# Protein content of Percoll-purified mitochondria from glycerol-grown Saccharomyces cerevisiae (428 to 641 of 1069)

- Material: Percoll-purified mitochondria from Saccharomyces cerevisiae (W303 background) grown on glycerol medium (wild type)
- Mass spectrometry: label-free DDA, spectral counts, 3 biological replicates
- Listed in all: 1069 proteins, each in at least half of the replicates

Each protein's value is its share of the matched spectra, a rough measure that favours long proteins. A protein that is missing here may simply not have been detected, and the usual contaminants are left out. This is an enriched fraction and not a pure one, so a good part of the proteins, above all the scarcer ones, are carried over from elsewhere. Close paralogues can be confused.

AI2: 0.059%, annotated in: mitochondrion; INH1: 0.059%, annotated in: mitochondrion; SAM35: 0.059%, annotated in: mitochondrion; GUT1: 0.059%; GRX2: 0.058%, annotated in: cytoplasm and mitochondrion; COX11: 0.058%, annotated in: mitochondrion; MRPS16: 0.058%, annotated in: mitochondrion; MCT1: 0.058%, annotated in: mitochondrion; MRPL31: 0.058%, annotated in: mitochondrion; RDL1: 0.057%, annotated in: mitochondrion; COQ2: 0.057%, annotated in: mitochondrion; QRI7: 0.057%, annotated in: mitochondrion; ADK1: 0.056%, annotated in: cytoplasm and cytosol; QCR10: 0.056%, annotated in: mitochondrion; YIL077C: 0.056%, annotated in: mitochondrion; MPC3: 0.056%, annotated in: mitochondrion; MRM1: 0.056%, annotated in: mitochondrion; CYC2: 0.056%, annotated in: mitochondrion; YPR010C-A: 0.056%, annotated in: cytoplasm and membrane; SCO1: 0.056%, annotated in: mitochondrion; YSC83: 0.056%, annotated in: mitochondrion; YBL059W: 0.055%, annotated in: mitochondrion; RSM10: 0.054%, annotated in: mitochondrion; TIM9: 0.054%, annotated in: mitochondrion; RSM18: 0.054%, annotated in: mitochondrion; RPL19A: 0.054%, annotated in: cytoplasm; RPP0: 0.054%, annotated in: cytoplasm; RPS1B: 0.054%, annotated in: cytoplasm; SCO2: 0.054%, annotated in: mitochondrion; OXA1: 0.053%, annotated in: mitochondrion.
FMT1: 0.053%, annotated in: mitochondrion and cytoplasm; COX10: 0.053%, annotated in: mitochondrion; MNE1: 0.053%; ATP19: 0.052%, annotated in: mitochondrion; PET117: 0.052%, annotated in: mitochondrion; RPL16B: 0.052%, annotated in: cytoplasm; YNR040W: 0.052%; PKP2: 0.052%, annotated in: mitochondrion; TIM21: 0.051%, annotated in: mitochondrion; TOM7: 0.05%, annotated in: mitochondrion; AIM25: 0.05%, annotated in: mitochondrion; SDH8: 0.05%, annotated in: mitochondrion; RPS18A: 0.05%, annotated in: cytoplasm; ARO10: 0.05%, annotated in: cytoplasm; GPD2: 0.049%, annotated in: cytoplasm and mitochondrion; RPL2B: 0.049%, annotated in: cytoplasm; CBS2: 0.049%, annotated in: mitochondrion; SAL1: 0.049%, annotated in: mitochondrion; RPS14A: 0.049%, annotated in: cytoplasm and nucleus; HFA1: 0.049%, annotated in: mitochondrion; REX2: 0.048%, annotated in: mitochondrion; BIO2: 0.048%, annotated in: mitochondrion; OSM1: 0.048%, annotated in: mitochondrion; MRPL33: 0.048%, annotated in: mitochondrion; SHE9: 0.048%, annotated in: mitochondrion; PTH2: 0.048%, annotated in: cytoplasm; TPI1: 0.048%; SDH3: 0.048%, annotated in: mitochondrion; TY1B-DR6: 0.048%, annotated in: cytoplasm and nucleus; HEM25: 0.048%, annotated in: mitochondrion.
GLK1: 0.048%; SDH5: 0.048%, annotated in: mitochondrion; TUB2: 0.048%, annotated in: cytoplasm and cytoskeleton; PCS60: 0.048%, annotated in: peroxisome; OLA1: 0.048%, annotated in: cytoplasm; TIM22: 0.047%, annotated in: mitochondrion; RPS12: 0.047%, annotated in: cytoplasm; RPL10: 0.047%, annotated in: cytoplasm; COQ9: 0.047%, annotated in: mitochondrion; RPL5: 0.047%, annotated in: cytoplasm and nucleus; FBA1: 0.047%; MRPL50: 0.047%, annotated in: mitochondrion; VMA1: 0.047%, annotated in: vacuole; BMH2: 0.047%, annotated in: cytoplasm and nucleus; RPL12A: 0.046%, annotated in: cytoplasm; MDM32: 0.045%, annotated in: mitochondrion; PET494: 0.045%, annotated in: mitochondrion; CTP1: 0.045%, annotated in: mitochondrion; RPL28: 0.045%, annotated in: cytoplasm; MRS4: 0.045%, annotated in: mitochondrion; RPL8A: 0.045%, annotated in: cytoplasm; PDC1: 0.045%, annotated in: cytoplasm and nucleus; COX12: 0.045%, annotated in: mitochondrion; ODC2: 0.044%, annotated in: mitochondrion; MIX23: 0.044%, annotated in: mitochondrion; MRX3: 0.044%, annotated in: mitochondrion; YFR045W: 0.044%, annotated in: mitochondrion; RPL6B: 0.044%, annotated in: cytoplasm; ENO1: 0.044%, annotated in: cytoplasm; TUB1: 0.044%, annotated in: cytoplasm and cytoskeleton.
RPS5: 0.044%, annotated in: cytoplasm; FAS2: 0.044%; LIP2: 0.043%, annotated in: mitochondrion; PUT1: 0.043%, annotated in: mitochondrion; UBP16: 0.043%; MET6: 0.043%; PAM18: 0.042%, annotated in: mitochondrion; NIT3: 0.042%; ZEO1: 0.042%, annotated in: cell membrane; CRC1: 0.042%, annotated in: mitochondrion; AIM19: 0.042%, annotated in: mitochondrion; COA6: 0.042%, annotated in: cytoplasm and nucleus; TIM8: 0.042%, annotated in: mitochondrion; RSM27: 0.042%, annotated in: mitochondrion; MRPL16: 0.042%, annotated in: mitochondrion; RPL23A: 0.042%, annotated in: cytoplasm; SLM3: 0.041%, annotated in: mitochondrion; XDJ1: 0.04%, annotated in: mitochondrion; COX1: 0.04%, annotated in: mitochondrion; ATP23: 0.04%, annotated in: mitochondrion; RPS0B: 0.04%, annotated in: cytoplasm; NIF3: 0.04%, annotated in: mitochondrion; INA17: 0.04%, annotated in: mitochondrion; TSA1: 0.04%, annotated in: cytoplasm; ECM4: 0.04%, annotated in: cytoplasm; FAS1: 0.04%; GTF1: 0.039%, annotated in: mitochondrion; RPL13B: 0.039%, annotated in: cytoplasm; RCF2: 0.039%, annotated in: mitochondrion; FOL1: 0.039%, annotated in: mitochondrion.
LEU5: 0.039%, annotated in: mitochondrion; RPS31: 0.039%, annotated in: cytoplasm and nucleus; RPL14A: 0.039%, annotated in: cytoplasm; PST2: 0.039%, annotated in: secreted; OMA1: 0.039%, annotated in: mitochondrion; STE23: 0.039%, annotated in: membrane; MSS18: 0.038%, annotated in: mitochondrion; YKL133C: 0.038%, annotated in: membrane; YCP4: 0.038%, annotated in: cytoplasm and membrane raft; RPS13: 0.038%, annotated in: cytoplasm; PAN5: 0.037%; MSS1: 0.037%, annotated in: mitochondrion; COQ3: 0.037%, annotated in: mitochondrion; RPL20A: 0.037%, annotated in: cytoplasm; YPT1: 0.037%, annotated in: endoplasmic reticulum and Golgi; CYS4: 0.036%; TRX3: 0.035%, annotated in: mitochondrion; CMC1: 0.035%, annotated in: mitochondrion; YFH1: 0.035%, annotated in: mitochondrion; SAR1: 0.035%, annotated in: cytoplasmic vesicle and copii-coated vesicle membrane; TIM13: 0.035%, annotated in: mitochondrion; GLO4: 0.035%, annotated in: mitochondrion; ATG33: 0.035%, annotated in: mitochondrion; PET8: 0.035%, annotated in: mitochondrion; HHF1: 0.035%, annotated in: nucleus and chromosome; YPT31: 0.035%, annotated in: Golgi; YDJ1: 0.035%, annotated in: cytoplasm and perinuclear region; PGI1: 0.035%, annotated in: cytoplasm and cytosol; MDM10: 0.034%, annotated in: mitochondrion; RPL27A: 0.034%, annotated in: cytoplasm.
YBR255C-A: 0.034%, annotated in: membrane; FAU1: 0.034%, annotated in: mitochondrion; MRPL51: 0.034%, annotated in: mitochondrion; ATP6: 0.034%, annotated in: mitochondrion; MRPL32: 0.034%, annotated in: mitochondrion; SWS2: 0.034%, annotated in: mitochondrion; CHA1: 0.034%, annotated in: mitochondrion; UBX2: 0.034%, annotated in: endoplasmic reticulum; ARF2: 0.034%, annotated in: Golgi; ERG9: 0.034%, annotated in: endoplasmic reticulum and microsome; PAB1: 0.034%, annotated in: cytoplasm and nucleus; SSE1: 0.034%, annotated in: cytoplasm; RPP2B: 0.033%, annotated in: cytoplasm; TRX1: 0.033%, annotated in: nucleus and cytoplasm; YNK1: 0.033%, annotated in: cytoplasm and mitochondrion; PXP2: 0.033%, annotated in: peroxisome and cytoplasm; SAC1: 0.033%, annotated in: endoplasmic reticulum and Golgi; RPS6A: 0.033%, annotated in: cytoplasm and nucleus; MIP1: 0.033%, annotated in: mitochondrion; YJU3: 0.033%, annotated in: lipid droplet and cytoplasm; RPS11A: 0.033%, annotated in: cytoplasm; MTG1: 0.033%, annotated in: mitochondrion; RPL31A: 0.033%, annotated in: cytoplasm; RPL1A: 0.033%, annotated in: cytoplasm; NGL1: 0.032%, annotated in: mitochondrion; MMT1: 0.032%, annotated in: mitochondrion; RPL36A: 0.032%, annotated in: cytoplasm; HYP2: 0.032%, annotated in: cytoplasm; RPS24A: 0.032%, annotated in: cytoplasm; VPS21: 0.032%, annotated in: endosome membrane and mitochondrion.
TEF4: 0.031%, annotated in: cytoplasm; YJR085C: 0.03%, annotated in: mitochondrion and membrane; SDH6: 0.03%, annotated in: mitochondrion; MZM1: 0.03%, annotated in: mitochondrion; ZIM17: 0.03%, annotated in: mitochondrion; APE4: 0.03%, annotated in: cytoplasm and vacuole; RPL21A: 0.03%, annotated in: cytoplasm; GTT1: 0.03%, annotated in: endoplasmic reticulum; MPC2: 0.03%, annotated in: mitochondrion; GUS1: 0.03%, annotated in: cytoplasm and mitochondrion; RPP2A: 0.03%, annotated in: cytoplasm; TDH1: 0.03%, annotated in: cytoplasm; RPS16A: 0.03%, annotated in: cytoplasm; PYC1: 0.03%, annotated in: cytoplasm; PTC6: 0.03%, annotated in: mitochondrion; SAM1: 0.03%; RPS2: 0.03%, annotated in: cytoplasm and nucleus; HSP26: 0.03%; HSP104: 0.03%, annotated in: cytoplasm and nucleus; GEP4: 0.029%, annotated in: mitochondrion; ISA1: 0.029%, annotated in: mitochondrion; ORT1: 0.029%, annotated in: mitochondrion; HNT1: 0.029%; MPC1: 0.029%, annotated in: mitochondrion; ACP1: 0.029%, annotated in: mitochondrion; YPR098C: 0.029%, annotated in: mitochondrion; RPL24A: 0.029%, annotated in: cytoplasm; CEM1: 0.029%, annotated in: mitochondrion; EFB1: 0.029%; AIM11: 0.028%, annotated in: membrane.
COQ10: 0.028%, annotated in: mitochondrion; ADK2: 0.028%, annotated in: mitochondrion; MRX4: 0.028%, annotated in: mitochondrion; UIP4: 0.028%, annotated in: endoplasmic reticulum and mitochondrion.